## Secreted protein (CTHT_0071970), Chaetomium thermophilum [G0SFS7]

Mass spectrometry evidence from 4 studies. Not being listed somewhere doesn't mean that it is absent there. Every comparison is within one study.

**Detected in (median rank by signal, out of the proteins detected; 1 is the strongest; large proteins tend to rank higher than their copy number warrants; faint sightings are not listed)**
  cultured cells [no. 630 of 5000 (1 study)]
  mycelium [no. 1100 of 3700 (1 study)]

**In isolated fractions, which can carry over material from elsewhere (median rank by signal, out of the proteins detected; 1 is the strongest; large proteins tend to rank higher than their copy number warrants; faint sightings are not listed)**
  cultured cells, high-molecular-weight SEC fractions [no. 720 of 3000 (1 study)]

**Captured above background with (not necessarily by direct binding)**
  ribosome-pellet fraction of anti-FLAG pull-downs from Chaetomium thermophilum membranes | SND3-TwinStrep/CCDC47-FLAG pull-down vs wild-type control pull-down, both in the ribosome-pellet fraction | 2.1× (n=4)